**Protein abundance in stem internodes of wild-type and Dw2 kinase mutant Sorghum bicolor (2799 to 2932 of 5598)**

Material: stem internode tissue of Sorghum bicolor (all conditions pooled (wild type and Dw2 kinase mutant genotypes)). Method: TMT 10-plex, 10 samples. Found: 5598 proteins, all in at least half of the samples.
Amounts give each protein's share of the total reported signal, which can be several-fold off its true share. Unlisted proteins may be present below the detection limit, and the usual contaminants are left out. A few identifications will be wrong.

gene_or_accession	protein_name	amount (ppm)
Sobic.010G059700.1	Arabidopsis Galactosyltransferase family protein Rice galactosyltransferase family protein, putative, expressed	64
Sobic.003G295200.2	Arabidopsis Integrin-linked protein kinase family Rice serine/threonine protein kinase, putative, expressed	64
Sobic.010G257100.1	Arabidopsis MAP kinase 15 Rice CGMC_MAPKCMGC_2.11 - CGMC includes CDA, MAPK, GSK3, and CLKC kinases, expressed	64
Sobic.K004100.1	Arabidopsis RING/U-box superfamily protein Rice zinc finger, C3HC4 type domain containing protein, expressed	64
Sobic.006G017000.2	Arabidopsis pleiotropic regulatory locus 1 Rice WD domain, G-beta repeat domain containing protein, expressed	64
Sobic.006G122400.1	Arabidopsis seed imbibition 2 Rice uncharacterized glycosyltransferase, putative, expressed	64
Sobic.005G100900.1	Arabidopsis Rice DAG protein, chloroplast precursor, putative, expressed	64
Sobic.001G452100.2	Arabidopsis Caleosin-related family protein Rice caleosin related protein, putative, expressed	64
Sobic.005G155300.1	Arabidopsis BSD domain-containing protein Rice BSD domain-containing protein, putative, expressed	64
Sobic.002G253900.1	Arabidopsis O-fucosyltransferase family protein Rice growth regulator related protein, putative, expressed	63
Sobic.002G005100.1	Arabidopsis Disease resistance-responsive (dirigent-like protein) family protein Rice dirigent, putative, expressed	63
Sobic.004G266900.1	Arabidopsis AAA-type ATPase family protein Rice AAA-type ATPase family protein, putative, expressed	63
Sobic.003G052400.1	Arabidopsis Protein of unknown function (DUF1421) Rice proline-rich family protein, putative, expressed	63
Sobic.003G241200.1	Arabidopsis MIF4G domain-containing protein / MA3 domain-containing protein Rice nucampholin, putative, expressed	63
Sobic.002G413500.2	Arabidopsis Subunits of heterodimeric actin filament capping protein Capz superfamily Rice F-actin-capping protein subunit alpha, putative, expressed	63
Sobic.004G069850.1	Arabidopsis Cyclase family protein Rice cyclase family protein, putative, expressed	63
Sobic.002G328200.1	Arabidopsis O-Glycosyl hydrolases family 17 protein Rice glucan endo-1,3-beta-glucosidase precursor, putative, expressed	63
Sobic.001G477400.1	Arabidopsis RNI-like superfamily protein Rice AUXIN SIGNALING F-BOX 2, putative, expressed	63
Sobic.001G352900.1	Arabidopsis P-loop containing nucleoside triphosphate hydrolases superfamily protein Rice intron-binding protein aquarius, putative, expressed	63
Sobic.010G106300.1	Arabidopsis Ferritin/ribonucleotide reductase-like family protein Rice ribonucleoside-diphosphate reductase small chain, putative, expressed	63
Sobic.001G008500.1	Arabidopsis cleavage and polyadenylation specificity factor 73-I Rice metallo-beta-lactamase, putative, expressed	63
Sobic.003G293800.1	Arabidopsis Glycosyl hydrolase superfamily protein Rice OsMan02 - Endo-Beta-Mannanase, expressed	63
Sobic.008G114500.1	Arabidopsis gamma histone variant H2AX Rice Core histone H2A/H2B/H3/H4 domain containing protein, putative, expressed	63
Sobic.009G065400.1	Arabidopsis breast basic conserved 1 Rice ribosomal protein L13, putative, expressed	63
Sobic.005G180900.1	Arabidopsis Protein of unknown function (DUF630 and DUF632) Rice DUF630/DUF632 domains containing protein, putative, expressed	63
Sobic.003G132500.3	Arabidopsis Subtilisin-like serine endopeptidase family protein Rice subtilisin-like protease, putative, expressed	63
Sobic.009G013400.2	Arabidopsis outer plastid envelope protein 16-1 Rice mitochondrial import inner membrane translocase subunit Tim17, putative, expressed	63
Sobic.009G069800.1	Arabidopsis hexokinase 1 Rice hexokinase, putative, expressed	62
Sobic.006G240900.1	Arabidopsis Plant protein of unknown function (DUF869) Rice plant protein of unknown function DUF869 domain containing protein, expressed	62
Sobic.003G225100.1	Arabidopsis Uroporphyrinogen decarboxylase Rice uroporphyrinogen decarboxylase, putative, expressed	62
Sobic.006G137700.1	Arabidopsis Spc97 / Spc98 family of spindle pole body (SBP) component Rice Spc97 / Spc98 family protein, putative, expressed	62
Sobic.001G378200.1	Arabidopsis Tetratricopeptide repeat (TPR)-like superfamily protein Rice tetratricopeptide repeat domain containing protein, expressed	62
Sobic.003G296000.4	Arabidopsis trehalose-phosphatase/synthase 7 Rice trehalose synthase, putative, expressed	62
Sobic.001G158000.1	Arabidopsis selenium binding Rice selT/selW/selH selenoprotein domain containing protein, expressed	62
Sobic.009G063100.3	Arabidopsis Mitochondrial substrate carrier family protein Rice mitochondrial carrier protein, putative, expressed	62
Sobic.002G137300.1	Arabidopsis NAD(P)-binding Rossmann-fold superfamily protein Rice oxidoreductase, short chain dehydrogenase/reductase family domain containing family, expressed	62
Sobic.003G401600.1	Arabidopsis THO2 Rice expressed protein	62
Sobic.010G000500.1	Arabidopsis plastocyanin 1 Rice plastocyanin, chloroplast precursor, putative, expressed	62
Sobic.004G254600.1	Arabidopsis Rice RNA methyltransferase domain-containing protein 2, putative, expressed	62
Sobic.004G053000.1	Arabidopsis mercaptopyruvate sulfurtransferase 1 Rice rhodanese-like domain containing protein, putative, expressed	62
Sobic.002G392600.2	Arabidopsis zinc knuckle (CCHC-type) family protein Rice zinc finger CCHC domain-containing protein 10, putative, expressed	62
Sobic.003G412800.1	Arabidopsis Protein of unknown function (DUF3754) Rice expressed protein	62
Sobic.003G297800.1	Arabidopsis elongation factor family protein Rice GTP-binding protein typA/bipA, putative, expressed	62
Sobic.003G405500.1	Arabidopsis glucosidase 1 Rice mannosyl-oligosaccharide glucosidase, putative, expressed	62
Sobic.001G308400.2	Arabidopsis Rice expressed protein	62
Sobic.002G280500.1	Arabidopsis GDSL-like Lipase/Acylhydrolase superfamily protein Rice GDSL-like lipase/acylhydrolase, putative, expressed	62
Sobic.001G119200.1	Arabidopsis plantacyanin Rice plastocyanin-like domain containing protein, putative, expressed	62
Sobic.010G044800.2	Arabidopsis Galactosyltransferase family protein Rice galactosyltransferase family protein, putative, expressed	62
Sobic.006G267500.1	Arabidopsis Transducin/WD40 repeat-like superfamily protein Rice katanin p80 WD40 repeat-containing subunit B1 homolog 1, putative, expressed	62
Sobic.004G348300.3	Arabidopsis type one serine/threonine protein phosphatase 2 Rice Ser/Thr protein phosphatase family protein, putative, expressed	62
Sobic.003G444200.1	Arabidopsis Haloacid dehalogenase-like hydrolase (HAD) superfamily protein Rice haloacid dehalogenase-like hydrolase family protein, putative, expressed	61
Sobic.004G216800.1	Arabidopsis nucleolar RNA-binding Nop10p family protein Rice h/ACA ribonucleoprotein complex subunit 3, putative, expressed	61
Sobic.002G339200.2	Arabidopsis light-harvesting chlorophyll B-binding protein 3 Rice chlorophyll A-B binding protein, putative, expressed	61
Sobic.006G028100.1	Arabidopsis electron transfer flavoprotein beta Rice electron transfer flavoprotein subunit beta, putative, expressed	61
Sobic.006G112600.2	Arabidopsis Aldolase-type TIM barrel family protein Rice indole-3-glycerol phosphate synthase, chloroplast precursor, putative, expressed	61
Sobic.010G249600.1	Arabidopsis Tautomerase/MIF superfamily protein Rice macrophage migration inhibitory factor, putative, expressed	61
Sobic.001G040300.1	Arabidopsis Sphingomyelin synthetase family protein Rice expressed protein	61
Sobic.010G228500.1	Arabidopsis RAB geranylgeranyl transferase alpha subunit 1 Rice rab geranylgeranyl transferase like protein, putative, expressed	61
Sobic.007G207500.2	Arabidopsis Rice expressed protein	61
Sobic.006G002000.6	Arabidopsis Phosphoglycerate mutase family protein Rice phosphoglycerate mutase, putative, expressed	61
Sobic.001G441800.1	Arabidopsis hydroxyproline-rich glycoprotein family protein Rice hydroxyproline-rich glycoprotein family protein, putative, expressed	61
Sobic.009G054700.1	Arabidopsis LisH/CRA/RING-U-box domains-containing protein Rice macrophage erythroblast attacher, putative, expressed	61
Sobic.009G102100.1	Arabidopsis Protein of unknown function, DUF538 Rice DUF538 domain containing protein, putative, expressed	61
Sobic.010G121300.1	Arabidopsis RPM1-interacting protein 4 (RIN4) family protein Rice nitrate-induced NOI protein, putative, expressed	61
Sobic.001G304000.1	Arabidopsis ATP-dependent caseinolytic (Clp) protease/crotonase family protein Rice enoyl-CoA hydratase/isomerase family protein, putative, expressed	61
Sobic.001G515100.1	Arabidopsis P-loop containing nucleoside triphosphate hydrolases superfamily protein Rice ATP binding protein, putative, expressed	61
Sobic.008G141700.1	Arabidopsis glucuronidase 2 Rice heparanase-like protein precursor, putative, expressed	61
Sobic.001G292200.2	Arabidopsis DYNAMIN-like 1E Rice dynamin family protein, putative, expressed	61
Sobic.006G184100.1	Arabidopsis S-adenosyl-L-methionine-dependent methyltransferases superfamily protein Rice dehydration response related protein, putative, expressed	61
Sobic.003G340700.1	Arabidopsis succinate dehydrogenase 5 Rice expressed protein	61
Sobic.009G104700.2	Arabidopsis UbiA prenyltransferase family protein Rice prenyltransferase, putative, expressed	61
Sobic.002G376500.2	Arabidopsis centrin2 Rice OsCML8 - Calmodulin-related calcium sensor protein, expressed	61
Sobic.004G183800.2	Arabidopsis ATP-dependent Clp protease Rice AAA family ATPase, putative, expressed	60
Sobic.002G256800.2	Arabidopsis fatA acyl-ACP thioesterase Rice acyl-ACP thioesterase, putative, expressed	60
Sobic.007G075500.1	Arabidopsis N-acetylglucosamine-1-phosphate uridylyltransferase 1 Rice UTP--glucose-1-phosphate uridylyltransferase, putative, expressed	60
Sobic.005G101400.1	Arabidopsis Pyruvate kinase family protein Rice pyruvate kinase, putative, expressed	60
Sobic.002G312800.1	Arabidopsis Transducin/WD40 repeat-like superfamily protein Rice WD domain, G-beta repeat domain containing protein, expressed	60
Sobic.001G491000.2	Arabidopsis D-ribulose-5-phosphate-3-epimerase Rice ribulose-phosphate 3-epimerase, chloroplast precursor, putative, expressed	60
Sobic.001G038100.1	Arabidopsis Rice protein kinase PKN/PRK1, effector, putative, expressed	60
Sobic.007G068900.1	Arabidopsis Ubiquitin-like superfamily protein Rice autophagy-related protein, putative, expressed	60
Sobic.006G004300.1		60
Sobic.010G171100.1	Arabidopsis RNA-binding (RRM/RBD/RNP motifs) family protein Rice RNA recognition motif containing protein, expressed	60
Sobic.001G301200.1	Arabidopsis sec7 domain-containing protein Rice pattern formation protein EMB30, putative, expressed	60
Sobic.002G252000.1	Arabidopsis Chitinase family protein Rice CHIT13 - Chitinase family protein precursor, expressed	60
Sobic.006G109500.1	Arabidopsis aldehyde dehydrogenase 10A9 Rice aldehyde dehydrogenase, putative, expressed	60
Sobic.010G264400.1	Arabidopsis CDPK-related kinase 3 Rice CAMK_CAMK_like.30 - CAMK includes calcium/calmodulin depedent protein kinases, expressed	60
Sobic.002G093900.1	Arabidopsis decapping 1 Rice mRNA-decapping enzyme, putative, expressed	60
Sobic.005G004200.1	Arabidopsis Plant protein of unknown function (DUF641) Rice GIL1, putative, expressed	60
Sobic.005G144201.1	Arabidopsis Lung seven transmembrane receptor family protein Rice lung seven transmembrane domain containing protein, putative, expressed	60
Sobic.008G140700.1	Arabidopsis RNA-binding (RRM/RBD/RNP motifs) family protein Rice RNA recognition motif containing protein, putative, expressed	60
Sobic.001G536400.2	Arabidopsis nuclear matrix protein-related Rice THO complex subunit 1, putative, expressed	60
Sobic.004G049800.1	Arabidopsis Peroxidase superfamily protein Rice peroxidase precursor, putative, expressed	60
Sobic.001G152000.2	Arabidopsis Ribosomal protein S5/Elongation factor G/III/V family protein Rice elongation factor Tu family protein, putative, expressed	60
Sobic.001G364600.1	Arabidopsis Rice transmembrane protein 85, putative, expressed	60
Sobic.004G012800.1	Arabidopsis RNA polymerase II, Rpb4, core protein Rice DNA-directed RNA polymerase II subunit RPB4, putative, expressed	60
Sobic.004G066200.1	Arabidopsis ubiquitin fusion degradation 1 Rice ubiquitin fusion degradation protein, putative, expressed	60
Sobic.010G186600.3	Arabidopsis nucleoporin-related Rice expressed protein	60
Sobic.001G060300.1	Arabidopsis hydroxyproline-rich glycoprotein family protein Rice expressed protein	60
Sobic.008G113300.2	Arabidopsis DNA binding Rice expressed protein	59
Sobic.002G353000.1	Arabidopsis 5-formyltetrahydrofolate cycloligase Rice 5-formyltetrahydrofolate cyclo-ligase, putative, expressed	59
Sobic.001G081200.2	Arabidopsis TATA BOX ASSOCIATED FACTOR II 59 Rice TATA binding protein-associated factor, putative, expressed	59
Sobic.004G325700.1	Arabidopsis Vacuolar import/degradation, Vid27-related protein Rice CYPRO4, putative, expressed	59
Sobic.002G401000.1	Arabidopsis Uncharacterised protein family (UPF0114) Rice uncharacterized UPF0114 domain containing protein, expressed	59
Sobic.004G325200.1	Arabidopsis RNA binding Rice 60S ribosome subunit biogenesis protein NIP7, putative, expressed	59
Sobic.001G533000.1	Arabidopsis Rice expressed protein	59
Sobic.005G207100.1	Arabidopsis Chaperone DnaJ-domain superfamily protein Rice dnaJ domain containing protein, expressed	59
Sobic.002G034600.2	Arabidopsis IAP-like protein 1 Rice zinc ion binding protein, putative, expressed	59
Sobic.009G242800.1	Arabidopsis Protein kinase superfamily protein Rice protein kinase domain containing protein, expressed	59
Sobic.001G015400.1	Arabidopsis Translation elongation factor EFG/EF2 protein Rice elongation factor, putative, expressed	59
Sobic.008G062400.1	Arabidopsis Inositol monophosphatase family protein Rice inositol-1-monophosphatase, putative, expressed	59
Sobic.001G120300.1	Arabidopsis phytanoyl-CoA dioxygenase (PhyH) family protein Rice phytanoyl-CoA dioxygenase, putative, expressed	59
Sobic.001G298300.2	Arabidopsis autophagy 3 (APG3) Rice autophagy-related protein 3, putative, expressed	59
Sobic.004G193300.1	Arabidopsis transferases	59
Sobic.009G123900.1	Arabidopsis Ribosomal protein L1p/L10e family Rice L1P family of ribosomal proteins domain containing protein, expressed	59
Sobic.001G007300.1	Arabidopsis Ribonuclease III family protein Rice NFD2, putative, expressed	59
Sobic.002G336000.1	Arabidopsis Octicosapeptide/Phox/Bem1p family protein Rice PB1 domain containing protein, expressed	59
Sobic.003G128400.1	Arabidopsis CLP protease R subunit 4 Rice OsClp1 - Putative Clp protease homologue, expressed	59
Sobic.007G119900.1	Arabidopsis signal recognition particle binding Rice signal recognition particle receptor subunit beta, putative, expressed	59
Sobic.007G050000.1	Arabidopsis tobamovirus multiplication 2A Rice tetraspanin family protein, putative, expressed	59
Sobic.009G150900.1	Arabidopsis Thioesterase superfamily protein Rice FabA-like domain containing protein, expressed	59
Sobic.001G415500.1	Arabidopsis phosphoinositide binding Rice zinc finger, C3HC4 type domain containing protein, expressed	59
Sobic.004G226500.1	Arabidopsis GroES-like zinc-binding dehydrogenase family protein Rice dehydrogenase, putative, expressed	59
Sobic.006G110850.1	Arabidopsis Gibberellin-regulated family protein Rice GASR4 - Gibberellin-regulated GASA/GAST/Snakin family protein precursor, expressed	58
Sobic.003G039000.1	Arabidopsis GPI transamidase component Gpi16 subunit family protein Rice GPI transamidase component Gpi16 subunit family protein, putative, expressed	58
Sobic.008G111400.1	Arabidopsis Ribosome associated membrane protein RAMP4 Rice membrane protein, putative, expressed	58
Sobic.006G274800.2	Arabidopsis nudix hydrolase homolog 26 Rice hydrolase, NUDIX family, domain containing protein, expressed	58
Sobic.004G036600.1	Arabidopsis chaperone binding	58
Sobic.009G156300.1	Arabidopsis Pleckstrin homology (PH) domain superfamily protein Rice pleckstrin homology domain-containing protein, putative, expressed	58
Sobic.002G073800.1	Arabidopsis vacuolar ATP synthase subunit G2 Rice vacuolar ATPase G subunit, putative, expressed	58
Sobic.005G034300.1	Arabidopsis FKBP-type peptidyl-prolyl cis-trans isomerase family protein Rice peptidyl-prolyl isomerase, putative, expressed	58
Sobic.010G037400.2	Arabidopsis RNA-binding (RRM/RBD/RNP motifs) family protein Rice RNA recognition motif containing protein, putative, expressed	58
Sobic.003G343200.1	Arabidopsis Outer membrane OMP85 family protein Rice outer membrane protein, OMP85 family protein, expressed	58
Sobic.001G263200.1	Arabidopsis alpha/beta-Hydrolases superfamily protein Rice hydrolase, alpha/beta fold family domain containing protein, expressed	58
Sobic.003G229500.7	Arabidopsis Rice ZOS12-01 - C2H2 zinc finger protein, expressed	58